**rbsB ABC-type transport system, ribose-specific extracellular solute-binding protein, Clostridioides difficile [Q18D38]**

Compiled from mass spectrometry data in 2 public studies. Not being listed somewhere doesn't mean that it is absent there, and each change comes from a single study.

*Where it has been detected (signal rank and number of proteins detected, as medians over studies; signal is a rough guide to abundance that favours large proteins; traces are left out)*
- cultured cells	no. 960 of 1900 (1 study)

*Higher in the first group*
- spores vs vegetative cells [spores of Clostridioides difficile 630 vs vegetative cells of Clostridioides difficile 630 grown in culture]: 38× (n=3)

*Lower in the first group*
- co-culture with Agathobacter rectalis vs mono-culture [Clostridioides difficile 630 grown anaerobically in mGAM medium]: 3.6× (n=4)